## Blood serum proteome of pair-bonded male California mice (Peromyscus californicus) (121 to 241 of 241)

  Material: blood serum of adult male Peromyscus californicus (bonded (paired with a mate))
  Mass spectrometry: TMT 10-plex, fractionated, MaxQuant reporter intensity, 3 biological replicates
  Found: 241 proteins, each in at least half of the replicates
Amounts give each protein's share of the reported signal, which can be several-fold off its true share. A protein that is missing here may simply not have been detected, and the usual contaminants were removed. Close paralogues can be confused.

Ca1 (Carbonic anhydrase) [A0A6I9M9D6]: 0.1%; Psma5 (Proteasome subunit alpha type) [A0A6I9LIZ9]: 0.1%; Pltp (phospholipid transfer protein isoform X3) [A0A6I9KUE1]: 0.1%; Hrg (histidine-rich glycoprotein) [A0A6J0DT47]: 0.098%; Serpinb10 (serpin B10) [A0A6I9M778]: 0.095%; C2 (C3/C5 convertase) [A0A6J0CN27]: 0.091%; Masp2 (mannan-binding lectin serine protease 2 isoform X3) [A0A6I9L9G6]: 0.085%; LOC102915448 (C4b-binding protein alpha chain) [A0A6J0CPU8]: 0.085%; Psma6 (Proteasome subunit alpha type) [A0A6I9M018]: 0.082%; Tfrc (Transferrin receptor protein 1) [A0A060BE44]: 0.08%; F9 (Christmas factor) [A0A6I9MBV2]: 0.079%; Sord (sorbitol dehydrogenase isoform X2) [A0A6I9MH30]: 0.077%; Proc (vitamin K-dependent protein C isoform X4) [A0A6J0DFX0]: 0.076%; LOC102915572 (Serum amyloid A protein) [A0A6I9MRD4]: 0.076%; Psmb1 (Proteasome subunit beta) [A0A6I9LAX5]: 0.075%; Tuba4a (Tubulin alpha chain) [A0A6I9L693]: 0.074%; Lmtk2 (serine/threonine-protein kinase LMTK2) [A0A6J0DPC3]: 0.072%; LOC102904932 (Peptidyl-prolyl cis-trans isomerase) [A0A6I9L5F2]: 0.072%; Lcat (phosphatidylcholine-sterol acyltransferase isoform X1) [A0A6I9LQX9]: 0.071%; F7 (coagulation factor VII isoform X3) [A0A6I9LS30]: 0.07%; F11 (coagulation factor XI) [A0A6J0DEE3]: 0.07%; Psmb8 (Proteasome subunit beta) [A0A6I9MHS6]: 0.067%; Lcp1 (plastin-2) [A0A6I9M6V8]: 0.065%; Hspa8 (heat shock cognate 71 kDa protein isoform X1) [A0A6I9LE91]: 0.065%; Fga (Fibrinogen alpha chain) [A0A6I9LMI2]: 0.064%; Idh1 (Isocitrate dehydrogenase) [A0A6I9L8Y2]: 0.063%.
LOC102922906 (retinal dehydrogenase 1) [A0A6I9LV47]: 0.063%; Angptl3 (angiopoietin-related protein 3) [A0A6I9L6U6]: 0.063%; Tgfbi (Transforming growth factor-beta-induced protein ig-h3) [A0A6I9LGH1]: 0.062%; Qsox1 (Sulfhydryl oxidase) [A0A6J0DUG6]: 0.062%; Psma4 (Proteasome subunit alpha type) [A0A6I9L1W4]: 0.06%; C1r (Complement subcomponent C1r) [A0A6I9MDB8]: 0.059%; Pla2g7 (1-alkyl-2-acetylglycerophosphocholine esterase) [A0A6J0CES1]: 0.059%; Ctsd (Cathepsin D) [A0A6I9L675]: 0.058%; Fbln1 (Fibulin-1) [A0A6I9LJJ9]: 0.057%; Adgrf5 (adhesion G protein-coupled receptor F5) [A0A6J0CM56]: 0.057%; Ca2 (Carbonic anhydrase) [A0A6J0CMB6]: 0.057%; Eno1 (2-phospho-D-glycerate hydro-lyase) [A0A6I9L9E7]: 0.056%; Gp5 (platelet glycoprotein V) [A0A6J0D5J9]: 0.056%; Trpv3 (transient receptor potential cation channel subfamily V member 3 isoform X2) [A0A6I9MA70]: 0.056%; Pepd (xaa-Pro dipeptidase) [A0A6I9LJG9]: 0.054%; Dpp4 (Dipeptidyl peptidase 4) [A0A6I9LIT9]: 0.054%; Btd (biotinidase isoform X1) [A0A6J0CR53]: 0.052%; Colec11 (collectin-11 isoform X2) [A0A6J0E920]: 0.052%; Cd5l (CD5 antigen-like isoform X1) [A0A6I9LBW5]: 0.05%; Cth (Cystathionine gamma-lyase) [A0A6I9L8T2]: 0.049%; Pla2g2a (Phospholipase A2) [A0A6I9LDK1]: 0.049%; L1cam (neural cell adhesion molecule L1 isoform X4) [A0A6J0CII0]: 0.048%; LOC102907317 (Carboxypeptidase Q) [A0A6J0DF07]: 0.047%; Sod3 (Superoxide dismutase) [A0A6J0D4R0]: 0.047%; Tubb4b (Tubulin beta chain) [A0A6I9LM84]: 0.046%; Efemp1 (EGF-containing fibulin-like extracellular matrix protein 1 isoform X2) [A0A6J0CNP3]: 0.045%.
Atrn (attractin) [A0A6I9LIP4]: 0.044%; Tpm4 (tropomyosin alpha-4 chain isoform X1) [A0A6I9L3E1]: 0.041%; Cfl1 (Cofilin, non-muscle isoform) [A0A6I9LD00]: 0.04%; Cetp (Cholesteryl ester transfer protein) [A0A6J0E1P7]: 0.039%; Fhl1 (four and a half LIM domains protein 1 isoform X3) [A0A6I9M9K3]: 0.038%; LOC102919005 (cystatin-C) [A0A6I9LIK4]: 0.038%; LOC102903317 (complement factor H-related protein 2 isoform X1) [A0A6I9LGG4]: 0.038%; Prg4 (proteoglycan 4 isoform X1) [A0A6I9LA25]: 0.037%; Bin2 (bridging integrator 2 isoform X1) [A0A6I9LJ46]: 0.037%; LOC102906124 (Dipeptidase) [A0A6J0DZQ9]: 0.037%; Ctsf (cathepsin F isoform X3) [A0A6J0DNJ7]: 0.037%; Tcn2 (transcobalamin-2) [A0A6I9L7Y3]: 0.036%; Tkt (transketolase) [A0A6I9LD04]: 0.036%; Apoc4 (Apolipoprotein C-IV) [A0A6I9MGJ9]: 0.035%; Prdx1 (peroxiredoxin-1) [A0A6I9LXS7]: 0.034%; Enpp2 (ectonucleotide pyrophosphatase/phosphodiesterase family member 2) [A0A6J0DN28]: 0.034%; Psmb3 (Proteasome subunit beta) [A0A6I9L5L2]: 0.034%; Thbs4 (thrombospondin-4 isoform X2) [A0A6J0DLU8]: 0.033%; App (Amyloid-beta A4 protein) [A0A6I9M083]: 0.033%; Pcyox1 (prenylcysteine oxidase 1) [A0A6I9LYK7]: 0.033%; Fermt3 (fermitin family homolog 3) [A0A6I9LQM6]: 0.031%; Spp2 (Secreted phosphoprotein 2) [A0A6I9M711]: 0.031%; LOC102904155 (pantetheinase) [A0A6I9LY03]: 0.03%; Calm2 (calmodulin) [A0A6I9M2N4]: 0.03%; Proz (vitamin K-dependent protein Z) [A0A6I9LS03]: 0.03%; Cd109 (CD109 antigen) [A0A6J0DEG2]: 0.03%.
Gpx3 (Glutathione peroxidase) [A0A6I9M222]: 0.029%; Sod1 (Superoxide dismutase) [A0A6J0DRE3]: 0.029%; Fbp1 (Fructose-bisphosphatase) [A0A6I9LF60]: 0.028%; LOC102915854 (IgGFc-binding protein-like isoform X3) [A0A6J0CQF8]: 0.028%; Anpep (aminopeptidase N) [A0A6J0D217]: 0.028%; Xdh (Xanthine dehydrogenase) [A0A6I9LUQ3]: 0.028%; Mst1 (hepatocyte growth factor-like protein) [A0A6I9LJY1]: 0.027%; P4hb (Protein disulfide-isomerase) [A0A6I9M158]: 0.026%; Igfbp3 (Insulin-like growth factor-binding protein 3) [A0A6I9L4X9]: 0.026%; Ywhaz (14-3-3 protein zeta/delta) [A0A6I9LVF7]: 0.026%; Nucb1 (Nucleobindin-1) [A0A6I9LDY7]: 0.026%; Blvrb (flavin reductase (NADPH)) [A0A6I9MKR5]: 0.026%; Adamts13 (A disintegrin and metalloproteinase with thrombospondin motifs 13 isoform X4) [A0A6J0CII8]: 0.025%; Rap1b (ras-related protein Rap-1b) [A0A6J0CXS9]: 0.025%; Mstn (Growth/differentiation factor 8) [A0A6I9LCB5]: 0.025%; Pdia3 (Protein disulfide-isomerase) [A0A6I9MET6]: 0.024%; Psmb4 (Proteasome subunit beta) [A0A6I9MGD6]: 0.023%; Prdx2 (peroxiredoxin-2) [A0A6I9MQ68]: 0.022%; Hsp90aa1 (heat shock protein HSP 90-alpha) [A0A6I9MDI0]: 0.021%; Man2a1 (Alpha-mannosidase) [A0A6I9M2Q8]: 0.021%; Bhmt (betaine--homocysteine S-methyltransferase 1) [A0A6I9LDK7]: 0.019%; LOC102915515 (Serum amyloid A protein) [A0A6J0CH26]: 0.019%; Psmb7 (Proteasome subunit beta) [A0A6I9ME78]: 0.018%; Arpc1b (Actin-related protein 2/3 complex subunit) [A0A6J0DNM4]: 0.017%; Itgb1 (Integrin beta) [A0A6I9LGQ1]: 0.016%; Pygl (Alpha-1,4 glucan phosphorylase) [A0A6I9LVA7]: 0.016%.
LOC102904345 (Alpha-amylase) [A0A6I9LLC6]: 0.015%; Tagln2 (Transgelin) [A0A6I9MAS7]: 0.014%; Pcsk9 (Proprotein convertase 9) [A0A6I9LZU0]: 0.014%; Itgb3 (Integrin beta) [A0A6I9KZI8]: 0.013%; Plek (pleckstrin isoform X2) [A0A6I9M9V4]: 0.012%; Mmp19 (matrix metalloproteinase-19 isoform X2) [A0A6I9LZ77]: 0.012%; Cat (Catalase) [A0A6J0DRV6]: 0.011%; Ctsb (Cathepsin B) [A0A6J0CFF4]: 0.011%; Coro1a (Coronin) [A0A6I9LDE3]: 0.008%; Lbp (Lipopolysaccharide-binding protein) [A0A6I9L3M3]: 0.0074%; Lrp1 (prolow-density lipoprotein receptor-related protein 1 isoform X3) [A0A6J0CYI5]: 0.0066%; LOC102923955 (cytochrome b5) [A0A6I9M6Q1]: 0.0063%; Lgals3bp (Galectin-3-binding protein) [A0A6I9LZ12]: 0.0061%; Grn (granulins) [A0A6I9KZH2]: 0.0056%; Asl (argininosuccinate lyase) [A0A6I9KV25]: 0.0049%; Dsg2 (desmoglein-2) [A0A6I9KYM7]: 0.0036%; LOC102913851 (aldose reductase) [A0A6I9LU33]: 0.0031%.